Rhizobium favelukesii lpxD (UDP-3-O-acylglucosamine N-acyltransferase)

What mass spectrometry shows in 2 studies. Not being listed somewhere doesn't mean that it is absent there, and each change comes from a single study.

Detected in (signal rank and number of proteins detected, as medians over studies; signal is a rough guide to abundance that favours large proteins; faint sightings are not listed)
cultured cells: #950 of 3300 (1 study)

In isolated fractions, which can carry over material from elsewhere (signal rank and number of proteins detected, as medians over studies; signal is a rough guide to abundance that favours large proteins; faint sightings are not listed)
cultured cells, membranes: #210 of 2800 (1 study)
cultured cells, cytosol: #520 of 1800 (1 study)